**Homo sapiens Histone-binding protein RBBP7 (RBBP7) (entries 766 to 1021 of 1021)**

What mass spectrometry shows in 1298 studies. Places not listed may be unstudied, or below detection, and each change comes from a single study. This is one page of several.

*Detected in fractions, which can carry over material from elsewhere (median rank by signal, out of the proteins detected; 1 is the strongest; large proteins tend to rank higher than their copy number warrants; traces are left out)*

* C-33 A cells, cytoplasm [#250 of 2300 (1 study)]
* U937 cells, culture medium [#240 of 2100 (1 study)]
* kidney organoids, cellular fraction [#330 of 4100 (1 study)]
* naive pluripotent stem cells, chromatin [#390 of 5600 (1 study)]
* HEK293T cells, microsomes [#420 of 6400 (1 study)]
* fibroblasts, culture medium [#220 of 1700 (1 study)]
* KM12L4a cells, culture medium [#280 of 2700 (1 study)]
* Jurkat cells, nucleus [#240 of 1900 (1 study)]
* breast cancer cell lines, culture medium [#210 of 1500 (1 study)]
* MCF-7 cells, extracellular vesicles [#270 of 2300 (2 studies, 260 to 280)]
* PANC-1 cells, culture medium [#300 of 2800 (1 study)]
* HEK293T cells, FUS droplets [#290 of 2400 (1 study)]
* fibroblasts, nucleus [#500 of 6600 (1 study)]
* fibroblasts, nucleus (Homo sapiens with Murine respirovirus) [#510 of 6600 (1 study)]
* MDA-MB-231 cells, cytosol [#420 of 4200 (1 study)]
* HEK293 cells, chromatin [#430 of 4500 (1 study)]
* H1703 cells, culture medium [#220 of 1100 (1 study)]
* HEK293T cells, gel filtration complex fractions [#260 of 1500 (1 study)]
* PC-3 cells, extracellular vesicles [#410 of 3600 (1 study)]
* HCT116 cells, culture medium [#330 of 2400 (2 studies, 310 to 360)]
* glioblastoma cells, culture medium [#330 of 2300 (2 studies, 230 to 430)]
* kidney organoids, extracellular matrix [#410 of 3500 (1 study)]
* MHCC97L cells, culture medium [#230 of 1100 (1 study)]
* MDA-MB-231 cells, culture medium [#370 of 2700 (1 study)]
* MHCC97L cells, extracellular vesicles [#290 of 1500 (1 study)]
* HEK293 cells, soluble fraction [#510 of 4300 (1 study)]
* A549 cells, nucleus [#300 of 1500 (1 study)]
* T128 cells, cell surface [#420 of 2800 (1 study)]
* MDA-MB-231 cells, membranes [#520 of 4300 (1 study)]
* DiFi cells, extracellular nanoparticles [#300 of 1300 (1 study)]
* MDA-MB-468 cells, culture medium [#410 of 2400 (1 study)]
* HEK293 cells, polysome fractions 9-10 [#460 of 2900 (1 study)]
* pancreatic ductal adenocarcinoma cells, secretome [#490 of 3100 (1 study)]
* HCT116 cells, cytoplasm [#480 of 3000 (2 studies, 310 to 660)]
* SW480 cells, extracellular vesicles [#400 of 2000 (1 study)]
* MHCCLM3 cells, extracellular vesicles [#360 of 1500 (1 study)]
* SK-OV-3 cells, extracellular vesicles [#320 of 1200 (1 study)]
* U2OS cells, microtubule-enriched residue [#510 of 2800 (1 study)]
* glioblastoma cells, mitochondria-associated membranes [#840 of 7500 (1 study)]
* COLO 205 cells, culture medium [#460 of 2200 (1 study)]
* iPSC-derived motor neurons, synaptosomes [#560 of 3300 (1 study)]
* BEAS-2B cells, nucleus [#590 of 3600 (1 study)]
* pancreatic cancer cell lines, nucleus [#520 of 2800 (1 study)]
* LoVo cells, culture medium [#460 of 2100 (1 study)]
* HT-29 cells, culture medium [#460 of 2200 (1 study)]
* H522 cells, culture medium [#360 of 1300 (1 study)]
* HD-MB03 cells, nucleus [#470 of 2200 (1 study)]
* HCT116 cells, nucleus [#600 of 3500 (3 studies, 570 to 920)]
* 3D bone model, culture medium [#490 of 2300 (1 study)]
* WI-26 fibroblasts, culture medium [#460 of 2000 (1 study)]
* REH cells, nucleus [#390 of 1400 (1 study)]
* SHEP21N cells, membranes [#600 of 3200 (1 study)]
* keratinocytes, integrin adhesion complexes [#400 of 1500 (1 study)]
* HEK293F cells, sucrose cushion pellet [#490 of 2000 (1 study)]
* Caco-2 cells, culture medium [#510 of 2200 (1 study)]
* HEK293 cells, Sarkosyl-soluble fraction [#640 of 3300 (1 study)]
* MIHA cells, extracellular vesicles [#470 of 1800 (1 study)]
* P493-6 cells, membranes [#590 of 2700 (1 study)]
* U2OS cells, nucleus [#460 of 1600 (1 study)]
* Huh7 cells, nucleus [#760 of 4200 (1 study)]
* HEK293F cells, microsomes [#700 of 3500 (1 study)]
* fibroblasts, cytosol (Homo sapiens with Murine respirovirus) [#920 of 5900 (1 study)]
* iPSC-derived cortical neurons, insoluble fraction [#680 of 3200 (1 study)]
* MDA-MB-231 cells, sheddome supernatant [#560 of 2100 (1 study)]
* THP-1 cells, culture medium [#550 of 2000 (1 study)]
* COLO 205 cells, extracellular vesicles [#570 of 2100 (1 study)]
* engineered vascular tissue, ECM-enriched extract (guanidine) [#1100 of 7800 (1 study)]
* HS-5 cells, culture medium [#550 of 1900 (1 study)]
* pancreatic cancer cell lines, cell surface [#760 of 3600 (1 study)]
* fibroblasts, cytosol [#1000 of 6100 (1 study)]
* A549 cells, culture medium [#700 of 2900 (2 studies, 300 to 1100)]
* SiHa cells, cytoplasm [#610 of 2200 (1 study)]
* LAPC-4 cells, extracellular vesicles [#1000 of 5600 (1 study)]
* 16HBE14o- cells, microvesicles [#840 of 3800 (1 study)]
* K562 cells, NP-40-soluble fraction [#1000 of 5400 (1 study)]
* dental pulp stem cells, culture medium [#680 of 2300 (1 study)]
* foreskin fibroblasts, nucleus [#960 of 4500 (1 study)]
* RPMI 8226 cells, cell surface [#740 of 2600 (2 studies, 500 to 980)]
* HAP1 cells, nucleus [#720 of 2400 (1 study)]
* NGP cells, plasma membrane [#1100 of 5500 (1 study)]
* HAP1 cells, mitochondria [#780 of 2700 (1 study)]
* virions (Zaire ebolavirus with Homo sapiens) [#880 of 3300 (1 study)]
* HNSCC cell lines, culture medium [#870 of 3000 (1 study)]
* NCCIT cells, membranes [#950 of 3400 (1 study)]
* neuroblastoma xenograft, plasma membrane [#1100 of 4300 (1 study)]
* HEK293 cells, mitochondria [#1300 of 5600 (2 studies, 660 to 1900)]
* rhabdomyosarcoma cells, membranes [#1200 of 4500 (1 study)]
* engineered vascular tissue, soluble extract [#1600 of 8100 (1 study)]
* IMR-90 cells, insoluble fraction [#1600 of 7300 (1 study)]
* NB-EBC1 cells, plasma membrane [#1300 of 5000 (1 study)]

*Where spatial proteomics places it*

* nucleus [NCI-H1568 cells, NCI-H1975 cells, NCI-H2009 cells, U2OS cells, HEK293 cells, SGBS preadipocytes, THP-1 cells, iNeurons]
* nucleosol [HCC827 cells, MCF7 cells, NCI-H322 cells]

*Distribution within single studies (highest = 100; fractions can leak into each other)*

* haematopoietic and lymphoid cancer cell lines 100, bone cancer cell lines 82, endometrium cancer cell lines 76, esophagus cancer cell lines 70, down to pleura cancer cell lines 38
* induced pluripotent stem cells 100, neural progenitor cells 98, cortical neurons 38
* liver sinusoidal endothelial cells 100, Kupffer cells 65, hepatic stellate cells 35, hepatocytes 25
* embryonic stem cells 100, embryoid bodies 93, foreskin fibroblasts 52
* TOM-1 cells cell surface 100, SUP-B15 cells cell surface 85, KOPN-8 cells cell surface 82, REH cells cell surface 69, down to EBV B lymphoblastoid cells cell surface 30
* U-937 cells 100, SET-2 cells 70, KG-1a cells 67, NB4 cells 67, down to THP-1 cells 35
* SH-4 cells 100, RPMI-7951 cells 99, SK-MEL-1 cells 93, A375 cells 71, down to G-361 cells 41
* KYSE-270 cells 100, COR-L24 cells 56, SU.86.86 cells 54, TT cells 31
* PL45 cells 100, MIA PaCa-2 cells 100, Hs 766T cells 71, AsPC-1 cells 20
* embryonic stem cells 100, 2102Ep cells 62, foreskin fibroblasts 15
* MKN cells 100, HFE cells 96, NUGC cells 44
* HEK293T cells 100, CAL-33 cells 72, Jurkat cells 59, SK-N-AS cells 45
* stromal vascular fraction 100, white adipose tissue 73, adipocytes 45
* SNU-182 cells 100, PH5CH hepatocytes 51, PLC/PRF/5 cells 50, HLE cells 49, down to Hep3B cells 22
* SW1990 cells 100, MIA PaCa-2 cells 43, Panc 10.05 cells 39, HPAC cells 33, down to PANC-1 cells 23
* HEK293 cells 100, A549 cells 92, Jurkat cells 85, U2OS cells 54, down to LNCaP cells 28
* SNU-182 cells 100, PH5CM-LTb1 cells 55, PH5CH-LTm cells 53, PH5CH cells 51, down to Hep3B cells 22
* GIN8 cells 100, GIN31 cells 92, GIN28 cells 63, astrocytes 49
* GIN28 cells membranes 100, GIN8 cells membranes 88, astrocytes membranes 61, GIN31 cells membranes 46
* PANC-1 cells 100, PANC-1 and stellate cell co-culture 82, pancreatic stellate cells 10
* ES-2 cells 100, IGROV1 cells 80, JHOC-5 cells 69, SK-OV-3 cells 68, down to KURAMOCHI cells 48
* NOMO-1 cells 100, MOLM-16 cells 75, K562 cells 48
* MDA-MB-231 cells 100, BT-549 cells 47, MCF10A cells 46
* fractions of HEK293T cells: whole 100, microsomes 85, REEP5-positive ER membrane vesicles 54
* fractions of MDA-MB-231 cells: small extracellular vesicles 100, large extracellular vesicles 42, blebbisomes 25, motile vesicles 22

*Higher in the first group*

* 2-cell embryo vs germinal vesicle oocyte — human oocytes and preimplantation embryos from clinically discarded material — 11× (n=2)
* HIV-1 and SARS-CoV-2 co-infection vs mock — primary human brain astrocytes cultured from healthy cortical tissue — 1.6× (n=3)
* EBV infection (4 days) vs uninfected — primary B cells isolated from human peripheral blood and cultured — 1.8× (n=3)
* EBV infection (7 days) vs uninfected — primary B cells isolated from human peripheral blood and cultured — 1.5× (n=3)
* primary colorectal carcinoma vs normal adjacent mucosa — colon tissue of patients with metastatic colorectal cancer — 3.5× (n=4)
* colorectal cancer tumor vs adjacent normal tissue — colon tissue from colorectal cancer patients — 1.8× (n=45)
* heat shock vs control — crude chromatin fraction of human HEK293 cells — 1.7× (n=3)
* heat shock followed by recovery vs control — crude chromatin fraction of human HEK293 cells — 1.6× (n=3)
* MRPS31 knockout vs wild type — human HEK293 cells — 1.6× (n=4)
* HNF4A DNA-binding domain deletion vs wild type, at day 16 — immature hepatocytes (day 16 of differentiation) derived from human embryonic stem cells — 1.7× (n=4)
* iPSC 201B7 vs parental dermal fibroblasts — human induced pluripotent stem cells 201B7 vs human dermal fibroblasts HDF1388 in culture — 3.3× (n=3)
* JC polyomavirus infection (day 14) vs mock infection — small extracellular vesicles from the supernatant of human iPSC-derived astrocytes — 2.7× (n=4)
* JC polyomavirus infection (day 21) vs mock infection — small extracellular vesicles from the supernatant of human iPSC-derived astrocytes — 3× (n=4)
* JC polyomavirus infection (day 28) vs mock infection — small extracellular vesicles from the supernatant of human iPSC-derived astrocytes — 4.4× (n=4)
* day 1 vs day 0 of doxycycline-induced NGN3 differentiation — human NGN3-inducible iPSC-derived neurons (NGN3m line) differentiated in culture — 1.6× (n=3)
* hepatocellular carcinoma tumor vs adjacent non-tumor tissue — liver tissue from patients with hepatocellular carcinoma — 2.3× (n=124)
* lymphocyte-rich hepatocellular carcinoma vs adjacent normal tissue — formalin-fixed paraffin-embedded liver tissue from patients with hepatocellular carcinoma — 2.8× (n=13)
* large cell neuroendocrine carcinoma vs adenocarcinoma — early-stage non-small cell lung cancer tumours — 1.5× (n=10)
* MDA-MB-231 triple-negative breast cancer cells vs non-tumorigenic MCF-10A cells — human MDA-MB-231 breast cancer cells vs human MCF-10A breast epithelial cells — 2.2× (n=9)
* acinar cell carcinoma vs normal — formalin-fixed paraffin-embedded pancreas tissue from people — 2× (n=9)
* pancreatoblastoma vs normal — formalin-fixed paraffin-embedded pancreas tissue from people — 2.3× (n=9)
* pancreatic ductal adenocarcinoma vs normal — formalin-fixed paraffin-embedded pancreas tissue from people — 1.7× (n=9)
* 48 h after enzymatic dissociation vs undissociated monolayer — human induced pluripotent stem cell-derived retinal pigment epithelium monolayers — 1.6× (n=3)
* synovial sarcoma vs undifferentiated pleomorphic sarcoma — formalin-fixed paraffin-embedded soft tissue sarcoma tumours from patients — 1.7× (n=8)

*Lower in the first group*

* 6 Gy irradiation (48 h) vs untreated, in PBRM1 knockout cells — human 1BR3-hTERT immortalized fibroblasts — 1.7× (n=2)
* actinomycin D + nutlin-3a vs untreated — human A549 lung carcinoma cells (lysate) — 1.9× (n=3)
* bleomycin (60 ug/mL, 72 h) vs DMSO control — human A549 lung adenocarcinoma cells — 1.7× (n=5)
* tubercidin vs DMSO, SARS-CoV infected — human A549-ACE2 cells — 1.6× (n=4)
* day 70 vs day 0 of differentiation — human cerebral organoids derived from stem cells — 1.4× (n=4)
* day 120 vs day 0 of differentiation — human cerebral organoids derived from stem cells — 1.6× (n=4)
* differentiated cells vs stem cells — differentiated epithelial cells of human colon organoids grown in vitro vs stem cells of human colon organoids grown in vitro — 1.7× (n=3)
* neurons vs neural progenitor cells — cortical neurons differentiated from human induced pluripotent stem cells vs neural progenitor cells differentiated from human induced pluripotent stem cells — 2.6× (n=6)
* cortical organoids (IDMA medium) vs undifferentiated iPSCs — 10-week cortical organoids differentiated from human induced pluripotent stem cells vs human induced pluripotent stem cells (UCLiOO017-A-1 line) — 1.7× (n=3)
* cortical organoids (BrainPhys medium) vs undifferentiated iPSCs — 10-week cortical organoids differentiated from human induced pluripotent stem cells vs human induced pluripotent stem cells (UCLiOO017-A-1 line) — 3.4× (n=3)
* 30 days of differentiation vs undifferentiated stem cells — human neocortex-derived neuroepithelial stem cell cultures — 1.6× (n=3)
* 90 days of differentiation vs undifferentiated stem cells — human neocortex-derived neuroepithelial stem cell cultures — 1.6× (n=3)
* 120 days of differentiation vs undifferentiated stem cells — human neocortex-derived neuroepithelial stem cell cultures — 2.6× (n=2)
* hydrocortisone (2.75 µM, 48 h) vs vehicle — human H1944 lung adenocarcinoma cells grown after hormone deprivation — 1.6× (n=3)
* gefitinib-resistant HCC827/GR vs parental HCC827 — human HCC827 lung adenocarcinoma cells — 1.6× (n=3)
* day 12 of hepatogenic differentiation vs day 0 undifferentiated — human induced pluripotent stem cells undergoing hepatogenic differentiation — 3.5× (n=4)
* day 12 of HC3X differentiation vs day 0 undifferentiated — human induced pluripotent stem cells undergoing hepatogenic differentiation — 3.6× (n=4)
* day 20 of HC3X differentiation vs day 0 undifferentiated — human induced pluripotent stem cells undergoing hepatogenic differentiation — 3.5× (n=4)
* ionizing radiation-induced senescence vs proliferating cells — human hTERT RPE-1 retinal pigment epithelial cells — 3.3× (n=4)
* poliovirus (4 h) vs mock — polysomes isolated from human Huh7 cells — 2.1× (n=3)
* replicative senescent vs proliferative — NP-40-soluble fraction of human IMR90 lung fibroblasts — 1.6× (n=4)
* replicative senescent vs proliferative, both ATP-supplemented — NP-40-soluble fraction of human IMR90 lung fibroblasts — 1.7× (n=4)
* Inflachromene (5 days) vs untreated — proliferative early-passage human IMR90 lung fibroblasts — 2.5× (n=3)
* serum starvation (0.01% FBS, 1 day) vs complete medium — proliferative early-passage human IMR90 lung fibroblasts — 1.5× (n=3)
* induced hepatocytes vs iPSCs, both control — induced hepatocytes differentiated from human iPSCs in culture vs human induced pluripotent stem cells — 2.1× (n=5)
* Ngn2-induced neurons (18 days) vs hiPSCs — human hiPSC-derived Ngn2-induced neurons vs human hiPSCs — 4.7× (n=2)
* day 8 vs day 0 of neuronal differentiation — H9 human embryonic stem cells differentiating into induced neurons by NGN2 induction — 1.4× (n=2)
* day 10 vs day 0 of neuronal differentiation — H9 human embryonic stem cells differentiating into induced neurons by NGN2 induction — 1.4× (n=2)
* day 12 vs day 0 of neuronal differentiation — H9 human embryonic stem cells differentiating into induced neurons by NGN2 induction — 1.5× (n=2)
* 9 days of differentiation vs undifferentiated iPSCs — human iPSC-derived NGN2-induced glial-free excitatory neurons (igNeurons) differentiated from iPSCs — 2.5× (n=3)
* day 40 neurons vs undifferentiated iPSCs — human iPSC-derived NGN2-induced glial-free excitatory neurons (igNeurons) differentiated from iPSCs — 5.2× (n=3)
* day 7 of neuronal induction vs undifferentiated iPSCs — human iPSC-derived cells carrying doxycycline-inducible NGN2, cultured feeder-free — 2.3× (n=3)
* day 14 of neuronal induction vs undifferentiated iPSCs — human iPSC-derived cells carrying doxycycline-inducible NGN2, cultured feeder-free — 2.5× (n=3)
* day 60 vs day 5 of maturation, wild type — human iPSC-derived cardiomyocytes — 1.5× (n=3)
* day 17 of differentiation vs day 0 — human induced pluripotent stem cells differentiated into keratinocytes in culture — 1.6× (n=5)
* day 7 of neuronal differentiation vs undifferentiated iPSCs — human KOLF2.1J iPSCs differentiated into neurons in culture — 1.9× (n=5)
* day 10 of neuronal differentiation vs undifferentiated iPSCs — human KOLF2.1J iPSCs differentiated into neurons in culture — 2.7× (n=5)
* day 14 of neuronal differentiation vs undifferentiated iPSCs — human KOLF2.1J iPSCs differentiated into neurons in culture — 3.5× (n=5)
* day 21 of neuronal differentiation vs undifferentiated iPSCs — human KOLF2.1J iPSCs differentiated into neurons in culture — 4.1× (n=5)
* day 28 of neuronal differentiation vs undifferentiated iPSCs — human KOLF2.1J iPSCs differentiated into neurons in culture — 4.6× (n=5)
* day 5 vs day 3 of doxycycline-induced NGN3 differentiation — human NGN3-inducible iPSC-derived neurons (NGN3m line) differentiated in culture — 1.6× (n=3)
* day 11 of differentiation vs day 0 iPSCs — human Ff-I01 iPSCs differentiated into hepatocyte-like cells in 2D culture — 1.6× (n=3)
* day 13 of differentiation vs day 0 iPSCs — human Ff-I01 iPSCs differentiated into hepatocyte-like cells in 2D culture — 2.7× (n=3)
* day 17 of differentiation vs day 0 iPSCs — human Ff-I01 iPSCs differentiated into hepatocyte-like cells in 2D culture — 4.5× (n=2)
* day 21 of differentiation vs day 0 iPSCs — human Ff-I01 iPSCs differentiated into hepatocyte-like cells in 2D culture — 5.1× (n=3)
* apical-out suspension culture vs Matrigel culture, both in differentiation medium for 6 days — human jejunal enteroids derived from adult stem cells — 2.6× (n=4)
* ATP6V1E1 knockdown vs non-targeting control — lysosomes isolated by Lyso-IP from human K562 CRISPRi cells (total lysosomal extract) — 1.6× (n=3)
* TGF-β1 (72 h) vs untreated — culture medium of human kidney PDGFRβ+ mesenchymal cells — 1.4× (n=3)
* differentiation day 3 (72 h) vs proliferating myoblasts (day -1) — immortalized human KM155C25 skeletal muscle satellite cells — 1.4× (n=3)
* differentiation day 4 (96 h) vs proliferating myoblasts (day -1) — immortalized human KM155C25 skeletal muscle satellite cells — 1.6× (n=3)
* M1 macrophages vs monocytes — monocyte-derived myeloid cells from healthy human blood donors vs monocytes from healthy human blood donors — 2.7× (n=3)
* M2 macrophages vs monocytes — monocyte-derived myeloid cells from healthy human blood donors vs monocytes from healthy human blood donors — 2.4× (n=3)
* palbociclib (7 days) vs DMSO, in serum-containing medium — human MDA-MB-231 breast cancer cells — 2.2× (n=2)
* palbociclib (7 days) vs DMSO, serum-free medium for the last 24 h — human MDA-MB-231 breast cancer cells — 2× (n=3)
* palbociclib (7 days) vs DMSO — serum-free culture medium of human MDA-MB-231 breast cancer cells — 1.7× (n=3)
* formalin-fixed paraffin-embedded vs fresh frozen preservation — WHO grade I meningioma tumour tissue from patients — 2.3× (n=8)
* doxycycline-induced EWSR1-FLI1 knockdown vs untreated — human MHH-ES-1 Ewing sarcoma cells with doxycycline-inducible EWSR1-FLI1 shRNA — 1.6× (n=3)
* day 10 vs day 1 of differentiation, without IGF1 — primary human myotubes differentiated in culture from skeletal muscle myoblasts in serum-free medium — 1.7× (n=4)
* day 10 vs day 1 of differentiation, with IGF1 — primary human myotubes differentiated in culture from skeletal muscle myoblasts in serum-free medium — 1.9× (n=4)
* 3D neurosphere culture vs 2D monolayer culture — iPSC-derived neural stem cells from human donors — 1.4× (n=5)
* doxycycline-induced CDS2 knockout vs DMSO vehicle — human OMM2.5 uveal melanoma cells expressing Cas9 with a doxycycline-inducible CDS2 sgRNA — 1.3× (n=3)
* day 59 duct-like organoids vs day 13 pancreatic progenitors — pancreatic cells differentiated in vitro from human embryonic stem cell line HUES8 — 1.6× (n=3)
* 5 uM brequinar (24 h) vs DMSO — human PaTu-8902 pancreatic cancer cells — 1.5× (n=3)
* compound T (48 h) vs DMSO — human PC3 cells — 1.5× (n=3)
* day 3 vs day 0 of neuronal induction, 2D culture — human ReNcell neural stem cells differentiated into neurons — 1.3× (n=2)
* day 8 vs day 0 of neuronal induction, 2D culture — human ReNcell neural stem cells differentiated into neurons — 1.8× (n=2)
* day 18 vs day 0 of neuronal induction, 2D culture — human ReNcell neural stem cells differentiated into neurons — 2.1× (n=2)
* day 3 vs day 0 of neuronal induction, 3D culture — human ReNcell neural stem cells differentiated into neurons — 1.4× (n=2); this study has 2 more such comparisons
* palbociclib 6 days vs 2 days — human RPE1 cells arrested in G1 with palbociclib — 1.3× (n=3)
* differentiation for 10 days vs undifferentiated, wild type — human SH-SY5Y neuroblastoma cells — 2.9× (n=3)
* hypoxia vs normoxia, both at pH 6.4 — human SW1222 colorectal cancer cells — 1.5× (n=3)
* TNF plus cycloheximide (4 h) vs before treatment — culture supernatant of human THP-1 cells — 1.6× (n=4)
* PMA-differentiated M0 macrophages vs undifferentiated THP-1 monocytes — PMA-differentiated human THP-1 macrophages vs human THP-1 cells — 2.1× (n=3)
* TA shRNA knockdown vs no knockdown, both with doxycycline for 9 days — human WaGa Merkel cell carcinoma cells — 2.1× (n=3)
* TA shRNA knockdown vs wild type (10 days) — human WaGa Merkel cell carcinoma cells — 2.1× (n=3)
* aging vs control — human WI-38 fibroblast cells — 2.5×

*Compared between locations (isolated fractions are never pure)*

* embryonal carcinoma cells vs foreskin fibroblasts — Homo sapiens — 4.4× higher (n=3)
* primary adipocytes vs stromal vascular fraction — Homo sapiens — 2.2× lower (n=7)
* CAF secretome vs colorectal cancer cell secretome — Homo sapiens culture medium — 1.4× lower (n=9)
* nucleus vs cytosol, resting cells — Homo sapiens CD4+ T cells — 3× higher (n=3)
* cortical plate vs ventricular zone — microdissected layers of human developing neocortex — 4.3× lower (n=4, technical repeats)
* embryonic stem cells vs foreskin fibroblasts — Homo sapiens — 6.7× higher (n=3)
* foreskin fibroblasts vs H9 embryonic stem cells — Homo sapiens — 1.9× lower (n=3)
* foreskin fibroblasts vs HS980 embryonic stem cells — Homo sapiens — 1.6× lower (n=3)
* nuclear vs cytoplasmic fraction, mock-infected — Homo sapiens foreskin fibroblasts — 6× higher (n=3)
* immortalized HCMEC/D3 cells vs primary HBMVEC — Homo sapiens — 1.6× higher (n=3)
* nuclear fraction vs cytoplasmic fraction — Homo sapiens HEK293F cells — 2.8× higher (n=4)
* microsomes vs cell lysate — human HEK293T cells expressing cleavable epitope-tagged SEC61b — 1.5× lower (n=3)
* HepG2 cells vs PH5CH hepatocytes — Homo sapiens — 1.8× lower (n=3)
* HT-29 cells vs iPSCs — Homo sapiens — 1.6× higher (n=3)
* Huh-7 Lunet hepatoma cells vs HEK293 cells — Homo sapiens — 2.2× lower (n=4)
* 100,000 g pellet vs 10,000 g pellet — extracellular vesicles from conditioned medium of human Jurkat cells — 1.5× lower (n=3)
* liver sinusoidal endothelial cells vs hepatocytes — Homo sapiens — 3.2× higher (n=3)
* low-density vs normal-density neutrophils, both from G-CSF-treated donors — Homo sapiens — 2.9× higher (n=6)
* MCF-7 vs HEK293 cells — Homo sapiens — 1.7× lower (n=3)
* MoVes vs small EVs — extracellular vesicles from human MDA-MB-231 breast cancer cells — 4.3× lower (n=3)
* nucleus vs cytosol — human neural stem cells — 1.6× higher (n=4)
* hSYN1::dTomato+ neurons vs SOX2::EGFP+ progenitors at day 40 — Homo sapiens — 1.7× lower (n=3)
* hSYN1::dTomato+ neurons vs SOX2::EGFP+ progenitors at day 60 — Homo sapiens — 1.9× lower (n=3)
* hSYN1::dTomato+ neurons vs SOX2::EGFP+ progenitors at day 90 — Homo sapiens — 1.6× lower (n=3)
* hSYN1::dTomato+ neurons vs SOX2::EGFP+ progenitors at day 120 — Homo sapiens — 1.8× lower (n=3)
* small membrane-bound remnants vs cell lysate — human SW480 colorectal cancer cells — 2.9× lower (n=3)
* large extracellular vesicles vs cell lysate — human SW620 colorectal cancer cells — 4.9× lower (n=3)
* small membrane-bound remnants vs cell lysate — human SW620 colorectal cancer cells — 3.8× lower (n=3)
* extracellular vesicles vs whole cell lysate — Homo sapiens trophectoderm stem cells — 2.3× lower (n=6)

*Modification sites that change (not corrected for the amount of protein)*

* K4 ubiquitination (GlyGly-Lys) (Q16576): SARS-CoV-2 infection (24 h) vs mock — human A549-ACE2 cells — 2.5× lower (n=4)
* S3 phosphorylation (Q16576): ARS-1620 (24 h) vs DMSO — human MIA PaCa-2 pancreatic cancer cells grown in 3D ultra-low adherence culture — 7.5× higher (n=3)
* S3 phosphorylation (Q16576): ionizing irradiation vs untreated, urea lysis — human U2OS osteosarcoma cells — 12× higher (n=3)
* S3 phosphorylation (Q16576): ionizing irradiation vs untreated, RNA-Bee lysis — human U2OS osteosarcoma cells — 15× higher (n=3)
* S354 phosphorylation (Q16576): kinase-dead DYRK1A(K188R)-SFB vs wild-type DYRK1A-SFB overexpression — human RPE-1 retinal pigment epithelial cells — 1.6× lower (n=4)
* S95 phosphorylation (Q16576): 10% serum (10 min) vs untreated — human HaCaT cells — 8.3× higher (n=4)
* S99 phosphorylation (Q16576): additional 10% serum (10 min) vs untreated — human SU-DHL-4 cells — 2× higher (n=4)
* T10 phosphorylation (Q16576): TNF plus Smac mimetic plus IDN-6556 vs TNF plus Smac mimetic (3 h) — human U937 cells (control clones) — 5.6× lower (n=7)
* T143 phosphorylation (Q16576): DYRK1A(WT)-SFB overexpression vs parental — human RPE-1 retinal pigment epithelial cells — 2× lower (n=4)
* T143 phosphorylation (Q16576): kinase-dead DYRK1A(K188R)-SFB vs wild-type DYRK1A-SFB overexpression — human RPE-1 retinal pigment epithelial cells — 1.9× higher (n=4)